Human U251 glioblastoma cells after 21 days of continuous temozolomide versus untreated cells [1-282 of 565]

U251 glioblastoma cells were kept in temozolomide for 21 days, by which time a resistant population proliferating at about the rate of the original cells has emerged. This population is compared with the cells before treatment. Temozolomide is a DNA-alkylating drug, and acquired resistance to it is a major clinical problem in glioblastoma.

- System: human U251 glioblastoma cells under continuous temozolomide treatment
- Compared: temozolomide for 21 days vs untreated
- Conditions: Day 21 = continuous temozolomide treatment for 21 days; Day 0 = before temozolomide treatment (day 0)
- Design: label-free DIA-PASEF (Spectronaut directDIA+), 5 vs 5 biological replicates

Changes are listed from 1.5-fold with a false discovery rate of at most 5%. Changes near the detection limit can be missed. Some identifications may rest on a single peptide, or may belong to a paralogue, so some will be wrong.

Of 7860 proteins compared, 230 were higher and 335 lower in “Day 21” than in “Day 0”.

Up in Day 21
THBS1 (Thrombospondin-1): 5.1×; PHLDA2 (Pleckstrin homology-like domain family A member 2): 4.2×; PRELID3B (PRELI domain containing protein 3B): 3.6×; PRSS23 (Serine protease 23): 3.6×; SPRY4 (Protein sprouty homolog 4): 3.3×; CDCA4 (Cell division cycle-associated protein 4): 3.3×; S100A2 (Protein S100-A2): 3.2×; TRAF1 (TNF receptor-associated factor 1): 3.2×; CD274 (Programmed cell death 1 ligand 1): 3.2×; DCLK1 (Serine/threonine-protein kinase DCLK1): 3.2×; NGFR (Tumor necrosis factor receptor superfamily member 16): 3.1×; BASP1 (Brain acid soluble protein 1): 3×; TNFRSF12A (Tumor necrosis factor receptor superfamily member 12A): 3×.
ODC1 (Ornithine decarboxylase): 2.9×; ITGB3 (Integrin beta-3): 2.7×; SERPINE2 (Glia-derived nexin): 2.7×; TROAP (Tastin): 2.7×; CCNA2 (Cyclin-A2): 2.7×; EAF2/EAF1 (ELL-associated factor 2): 2.7×; CDKN1A (Cyclin-dependent kinase inhibitor 1): 2.6×; HGF (Hepatocyte growth factor): 2.6×; JPT1 (Jupiter microtubule associated homolog 1): 2.5×; ABHD5 (1-acylglycerol-3-phosphate O-acyltransferase ABHD5): 2.5×; CCND1 (G1/S-specific cyclin-D1): 2.5×; CCNB1 (G2/mitotic-specific cyclin-B1): 2.5×; MAMDC2 (MAM domain-containing protein 2): 2.4×.
DBF4 (Protein DBF4 homolog A): 2.4×; CTNNBIP1 (Beta-catenin-interacting protein 1): 2.3×; ZCCHC4 (rRNA N(6)-adenosine-methyltransferase ZCCHC4): 2.3×; APOBEC3G (DNA dC->dU-editing enzyme APOBEC-3G): 2.3×; RRN3 (RNA polymerase I-specific transcription initiation factor RRN3): 2.3×; CCN2 (CCN family member 2): 2.2×; PRELID1 (PRELI domain-containing protein 1, mitochondrial): 2.2×; GSTT2/GSTT2B (Glutathione S-transferase theta-2): 2.2×; CD82 (CD82 antigen): 2.2×; TET2 (Methylcytosine dioxygenase TET2): 2.2×; IFRD1 (Interferon-related developmental regulator 1): 2.2×; MYLK (Myosin light chain kinase, smooth muscle): 2.2×; HMGA2 (High mobility group protein HMGI-C): 2.2×.
UBE2S (Ubiquitin-conjugating enzyme E2 S): 2.1×; NRG1 (Pro-neuregulin-1, membrane-bound isoform): 2.1×; HSPA6 (Heat shock 70 kDa protein 6): 2.1×; NT5E (5'-nucleotidase): 2.1×; PRKAG2 (5'-AMP-activated protein kinase subunit gamma-2): 2.1×; HYAL2 (Hyaluronidase-2): 2.1×; LPCAT2 (Lysophosphatidylcholine acyltransferase 2): 2.1×; TBC1D14 (TBC1 domain family member 14): 2.1×; EPB41L3 (Band 4.1-like protein 3): 2.1×; SMTN (Smoothelin): 2.1×; SYNJ2 (Synaptojanin-2): 2.1×; AK6 (Adenylate kinase isoenzyme 6): 2×; GBP1 (Guanylate-binding protein 1): 2×.
CLSPN (Claspin): 2×; RADX (RPA-related protein RADX): 2×; TRIM44 (Tripartite motif-containing protein 44): 2×; SCNM1 (Sodium channel modifier 1): 2×; CHCHD2P9/CHCHD2 (Putative coiled-coil-helix-coiled-coil-helix domain-containing protein CHCHD2P9, mitochondrial): 2×; VDR (Vitamin D3 receptor): 2×; HLA-H (Putative HLA class I histocompatibility antigen, alpha chain H): 2×; CWC25 (Pre-mRNA-splicing factor CWC25 homolog): 2×; PHLDB2 (Pleckstrin homology-like domain family B member 2): 2×; HLA-B (HLA class I histocompatibility antigen, B alpha chain): 2×; NOPCHAP1 (NOP protein chaperone 1): 1.9×; RBM48 (RNA-binding protein 48): 1.9×; CMTM6 (CKLF-like MARVEL transmembrane domain-containing protein 6): 1.9×.
KRT8 (Keratin, type II cytoskeletal 8): 1.9×; CDC6 (Cell division control protein 6 homolog): 1.9×; TIMM17B (Mitochondrial import inner membrane translocase subunit Tim17-B): 1.9×; CCN1 (CCN family member 1): 1.9×; UBE2C (Ubiquitin-conjugating enzyme E2 C): 1.9×; SFN (14-3-3 protein sigma): 1.9×; PTTG2 (Securin-2): 1.9×; CKAP2 (Cytoskeleton-associated protein 2): 1.9×; GNL3L (Guanine nucleotide-binding protein-like 3-like protein): 1.9×; GCNT2 (N-acetyllactosaminide beta-1,6-N-acetylglucosaminyl-transferase): 1.9×; OSMR (Oncostatin-M-specific receptor subunit beta): 1.9×; AURKA (Aurora kinase A): 1.8×; AXL (Tyrosine-protein kinase receptor UFO): 1.8×.
SLC12A7 (Solute carrier family 12 member 7): 1.8×; CIR1 (Corepressor interacting with RBPJ 1): 1.8×; IRS1 (Insulin receptor substrate 1): 1.8×; PRR11 (Proline-rich protein 11): 1.8×; UBXN8 (UBX domain-containing protein 8): 1.8×; MET (Hepatocyte growth factor receptor): 1.8×; MRFAP1 (MORF4 family-associated protein 1): 1.8×; LAMB3 (Laminin subunit beta-3): 1.8×; KPNA2 (Importin subunit alpha-1): 1.8×; SKA3 (Spindle and kinetochore-associated protein 3): 1.8×; RBIS (Ribosomal biogenesis factor): 1.8×; ERAP2 (Endoplasmic reticulum aminopeptidase 2): 1.8×; UBE2T (Ubiquitin-conjugating enzyme E2 T): 1.8×.
RNF181 (E3 ubiquitin-protein ligase RNF181): 1.8×; FHL2 (Four and a half LIM domains protein 2): 1.8×; RP9 (Retinitis pigmentosa 9 protein): 1.8×; GTSE1 (G2 and S phase-expressed protein 1): 1.8×; RRM2 (Ribonucleoside-diphosphate reductase subunit M2): 1.8×; C5orf22 (UPF0489 protein C5orf22): 1.8×; TRIM41 (E3 ubiquitin-protein ligase TRIM41): 1.8×; BCL7B (B-cell CLL/lymphoma 7 protein family member B): 1.8×; ARMC10 (Armadillo repeat-containing protein 10): 1.8×; TACC3 (Transforming acidic coiled-coil-containing protein 3): 1.8×; GMNN (Geminin): 1.8×; SIVA1 (Apoptosis regulatory protein Siva): 1.7×; GFPT2 (Glutamine--fructose-6-phosphate aminotransferase [isomerizing] 2): 1.7×.
MAN1A1 (Mannosyl-oligosaccharide 1,2-alpha-mannosidase IA): 1.7×; CALCOCO2 (Calcium-binding and coiled-coil domain-containing protein 2): 1.7×; ZNF792 (Zinc finger protein 792): 1.7×; GPAT3 (Glycerol-3-phosphate acyltransferase 3): 1.7×; PDLIM4 (PDZ and LIM domain protein 4): 1.7×; SH3BP4 (SH3 domain-binding protein 4): 1.7×; IFIT3 (Interferon-induced protein with tetratricopeptide repeats 3): 1.7×; SLC25A33 (Solute carrier family 25 member 33): 1.7×; GRPEL2 (GrpE protein homolog 2, mitochondrial): 1.7×; SHQ1 (Protein SHQ1 homolog): 1.7×; FAM111B (Serine protease FAM111B): 1.7×; DTL (Denticleless protein homolog): 1.7×; CELF2 (CUGBP Elav-like family member 2): 1.7×.
BUB1B (Mitotic checkpoint serine/threonine-protein kinase BUB1 beta): 1.7×; CDC20 (Cell division cycle protein 20 homolog): 1.7×; B3GALNT1 (UDP-GalNAc:beta-1,3-N-acetylgalactosaminyltransferase 1): 1.7×; JUN (Transcription factor Jun): 1.7×; LRR1 (Leucine-rich repeat protein 1): 1.7×; WWC1 (Protein KIBRA): 1.7×; COL17A1 (Collagen alpha-1(XVII) chain): 1.7×; MRPL12 (Large ribosomal subunit protein bL12m): 1.7×; HMOX1 (Heme oxygenase 1): 1.7×; KIF2C (Kinesin-like protein KIF2C): 1.7×; ANKRD39 (Ankyrin repeat domain-containing protein 39): 1.7×; SLC30A1 (Proton-coupled zinc antiporter SLC30A1): 1.7×; IFT88 (Intraflagellar transport protein 88 homolog): 1.7×.
L1CAM (Neural cell adhesion molecule L1): 1.7×; RTL8C (Retrotransposon Gag-like protein 8C): 1.7×; STON2 (Stonin-2): 1.7×; FAM83G (Protein FAM83G): 1.7×; TMEM123 (Porimin): 1.7×; CKS1B (Cyclin-dependent kinases regulatory subunit 1): 1.7×; TAGLN2 (Transgelin-2): 1.7×; ATG4B (Cysteine protease ATG4B): 1.7×; ERAP1 (Endoplasmic reticulum aminopeptidase 1): 1.7×; NEXN (Nexilin): 1.7×; DCUN1D5 (DCN1-like protein 5): 1.6×.

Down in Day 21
GFAP (Glial fibrillary acidic protein): 16×; TMEM100 (Transmembrane protein 100): 7.4×; PDCD4 (Programmed cell death protein 4): 5.5×; FADS2 (Acyl-CoA 6-desaturase): 5×; ZNF773 (Zinc finger protein 773): 4.7×; DOCK10 (Dedicator of cytokinesis protein 10): 4.4×; TXNIP (Thioredoxin-interacting protein): 4.2×; MYORG (Myogenesis-regulating glycosidase): 3.9×; CYP27A1 (Sterol 26-hydroxylase, mitochondrial): 3.7×; SCN4B (Sodium channel regulatory subunit beta-4): 3.4×; CAPS (Calcyphosin): 3.2×; GNGT1 (Guanine nucleotide-binding protein G(T) subunit gamma-T1): 3.2×; STON1 (Stonin-1): 3.2×; NDUFA7 (NADH dehydrogenase [ubiquinone] 1 alpha subcomplex subunit 7): 3.1×; GNG7 (Guanine nucleotide-binding protein G(I)/G(S)/G(O) subunit gamma-7): 3×; PTPRZ1 (Receptor-type tyrosine-protein phosphatase zeta): 2.9×; NEBL (Nebulette): 2.9×.
INAFM1 (Putative transmembrane protein INAFM1): 2.9×; PDGFRA (Platelet-derived growth factor receptor alpha): 2.8×; MAP2K6 (Dual specificity mitogen-activated protein kinase kinase 6): 2.8×; MT-ND4 (NADH-ubiquinone oxidoreductase chain 4): 2.8×; EPHB3 (Ephrin type-B receptor 3): 2.8×; LAMB2 (Laminin subunit beta-2): 2.8×; MAP2 (Microtubule-associated protein 2): 2.7×; C1QL1 (C1q-related factor): 2.6×; CDKN1B (Cyclin-dependent kinase inhibitor 1B): 2.6×; OPLAH (5-oxoprolinase): 2.6×; TM7SF2 (Delta(14)-sterol reductase TM7SF2): 2.6×; SLC27A3 (Long-chain fatty acid transport protein 3): 2.6×; PGM5 (Phosphoglucomutase-like protein 5): 2.6×; TK2 (Thymidine kinase 2, mitochondrial): 2.6×; PSD3 (PH and SEC7 domain-containing protein 3): 2.6×; H1-10 (Histone H1.10): 2.6×; AIF1L (Allograft inflammatory factor 1-like): 2.5×.
NDUFA12 (NADH dehydrogenase [ubiquinone] 1 alpha subcomplex subunit 12): 2.5×; MT-CO1 (Cytochrome c oxidase subunit 1): 2.5×; CBS (Cystathionine beta-synthase): 2.5×; HERPUD2 (Homocysteine-responsive endoplasmic reticulum-resident ubiquitin-like domain member 2 protein): 2.5×; PDZRN3 (E3 ubiquitin-protein ligase PDZRN3): 2.4×; MT-CO2 (Cytochrome c oxidase subunit 2): 2.4×; IFT140 (Intraflagellar transport protein 140 homolog): 2.4×; PCMTD1 (Protein-L-isoaspartate O-methyltransferase domain-containing protein 1): 2.4×; NUCKS1 (Nuclear ubiquitous casein and cyclin-dependent kinase substrate 1): 2.4×; SESN3 (Sestrin-3): 2.4×; LHPP (Phospholysine phosphohistidine inorganic pyrophosphate phosphatase): 2.4×; PIGQ (Phosphatidylinositol N-acetylglucosaminyltransferase subunit Q): 2.3×; SALL1 (Sal-like protein 1): 2.3×; MANSC1 (MANSC domain-containing protein 1): 2.3×; SOX5 (Transcription factor SOX-5): 2.3×; SLC38A3 (Sodium-coupled neutral amino acid transporter 3): 2.3×; ZBTB20 (Zinc finger and BTB domain-containing protein 20): 2.3×.
SLC25A43 (Solute carrier family 25 member 43): 2.3×; CDH11 (Cadherin-11): 2.3×; NEU3 (Sialidase-3): 2.3×; MFSD2A (Sodium-dependent lysophosphatidylcholine symporter 1): 2.3×; NDUFB1 (NADH dehydrogenase [ubiquinone] 1 beta subcomplex subunit 1): 2.2×; HECA (Headcase protein homolog): 2.2×; SPP1 (Osteopontin): 2.2×; IAH1 (Isoamyl acetate-hydrolyzing esterase 1 homolog): 2.2×; DACH1 (Dachshund homolog 1): 2.2×; MT-ND3 (NADH-ubiquinone oxidoreductase chain 3): 2.2×; EIF4A2 (Eukaryotic initiation factor 4A-II): 2.2×; AKR1C3 (Aldo-keto reductase family 1 member C3): 2.2×; APCDD1 (Protein APCDD1): 2.2×; EEF2K (Eukaryotic elongation factor 2 kinase): 2.2×; CREB5 (Cyclic AMP-responsive element-binding protein 5): 2.1×; CALB2 (Calretinin): 2.1×; NDUFB7 (NADH dehydrogenase [ubiquinone] 1 beta subcomplex subunit 7): 2.1×.
LDLRAD3 (Low-density lipoprotein receptor class A domain-containing protein 3): 2.1×; SLC25A35 (Solute carrier family 25 member 35): 2.1×; CRYL1 (Lambda-crystallin homolog): 2.1×; NLGN4X/NLGN4Y (Neuroligin-4, X-linked): 2.1×; PCTP (Phosphatidylcholine transfer protein): 2.1×; CHST7 (Carbohydrate sulfotransferase 7): 2.1×; PLPP6 (Polyisoprenoid diphosphate/phosphate phosphohydrolase PLPP6): 2.1×; FCGRT (IgG receptor FcRn large subunit p51): 2.1×; MT-ND1 (NADH-ubiquinone oxidoreductase chain 1): 2.1×; HEY1 (Hairy/enhancer-of-split related with YRPW motif protein 1): 2.1×; SLC27A1 (Long-chain fatty acid transport protein 1): 2.1×; FCSK (L-fucose kinase): 2.1×; ARHGEF37 (Rho guanine nucleotide exchange factor 37): 2.1×; PBX1 (Pre-B-cell leukemia transcription factor 1): 2.1×; ABLIM1 (Actin-binding LIM protein 1): 2.1×; RPL22L1 (Ribosomal protein eL22-like): 2.1×; ACADS (Short-chain specific acyl-CoA dehydrogenase, mitochondrial): 2.1×.
PYROXD2 (Pyridine nucleotide-disulfide oxidoreductase domain-containing protein 2): 2×; RCOR2 (REST corepressor 2): 2×; MT-CYB (Cytochrome b): 2×; SPATA2L (Spermatogenesis-associated protein 2-like protein): 2×; FABP7 (Fatty acid-binding protein, brain): 2×; HSPG2 (Basement membrane-specific heparan sulfate proteoglycan core protein): 2×; SLC47A1 (Multidrug and toxin extrusion protein 1): 2×; GPM6A (Neuronal membrane glycoprotein M6-a): 2×; MPG (DNA-3-methyladenine glycosylase): 2×; GLUL (Glutamine synthetase): 2×; MT-ND6 (NADH-ubiquinone oxidoreductase chain 6): 2×; COX6C (Cytochrome c oxidase subunit 6C): 2×; TMEM126B (Complex I assembly factor TMEM126B, mitochondrial): 2×; GGACT (Gamma-glutamylaminecyclotransferase): 2×; STING1 (Stimulator of interferon genes protein): 2×; KLHL22 (Kelch-like protein 22): 2×; NDUFS1 (NADH-ubiquinone oxidoreductase 75 kDa subunit, mitochondrial): 2×.
SLC25A52/SLC25A51 (Mitochondrial nicotinamide adenine dinucleotide transporter SLC25A52): 2×; GNAI1 (Guanine nucleotide-binding protein G(i) subunit alpha-1): 1.9×; ROBO1 (Roundabout homolog 1): 1.9×; COX5B (Cytochrome c oxidase subunit 5B, mitochondrial): 1.9×; CRAT (Carnitine O-acetyltransferase): 1.9×; SOX21 (Transcription factor SOX-21): 1.9×; DPYD (Dihydropyrimidine dehydrogenase [NADP(+)]): 1.9×; LENG9 (Leukocyte receptor cluster member 9): 1.9×; COX7A2 (Cytochrome c oxidase subunit 7A2, mitochondrial): 1.9×; SNTB1 (Beta-1-syntrophin): 1.9×; GLYATL2 (Glycine N-acyltransferase-like protein 2): 1.9×; NID1 (Nidogen-1): 1.9×; ALDH6A1 (Methylmalonate-semialdehyde/malonate-semialdehyde dehydrogenase [acylating], mitochondrial): 1.9×; SCD (Stearoyl-CoA desaturase): 1.9×; LRRC8D (Volume-regulated anion channel subunit LRRC8D): 1.9×; BCHE (Cholinesterase): 1.9×; BOC (Brother of CDO): 1.9×.
NTHL1 (Endonuclease III-like protein 1): 1.9×; UQCRB (Cytochrome b-c1 complex subunit 7): 1.9×; GMPR (GMP reductase 1): 1.9×; GNG2 (Guanine nucleotide-binding protein G(I)/G(S)/G(O) subunit gamma-2): 1.9×; PHLDA1 (Pleckstrin homology-like domain family A member 1): 1.9×; PBXIP1 (Pre-B-cell leukemia transcription factor-interacting protein 1): 1.9×; GRM8/GRM6/GRM4 (Metabotropic glutamate receptor 8): 1.9×; PJA1 (E3 ubiquitin-protein ligase Praja-1): 1.9×; TMT1A (Thiol S-methyltransferase TMT1A): 1.9×; NDUFB4 (NADH dehydrogenase [ubiquinone] 1 beta subcomplex subunit 4): 1.9×; EHF (ETS homologous factor): 1.9×; ZER1 (Protein zer-1 homolog): 1.8×; NDUFA4 (Cytochrome c oxidase subunit NDUFA4): 1.8×; CCDC71L (Coiled-coil domain-containing protein 71L): 1.8×; NDUFB9 (NADH dehydrogenase [ubiquinone] 1 beta subcomplex subunit 9): 1.8×; NDUFV1 (NADH dehydrogenase [ubiquinone] flavoprotein 1, mitochondrial): 1.8×; SPATA20 (Spermatogenesis-associated protein 20): 1.8×.
ITGB4 (Integrin beta-4): 1.8×; MSRB2 (Methionine-R-sulfoxide reductase B2, mitochondrial): 1.8×; REEP2 (Receptor expression-enhancing protein 2): 1.8×; PTPRS (Receptor-type tyrosine-protein phosphatase S): 1.8×; SOX2 (Transcription factor SOX-2): 1.8×.

Cyclins A2, B1 and D1 rise while the CDK inhibitor p27 (CDKN1B) falls, consistent with renewed proliferation under the drug. Glial fibrillary acidic protein drops about 16-fold. Other glial and neural markers, including PTPRZ1, PDGFRA and MAP2, are also lower.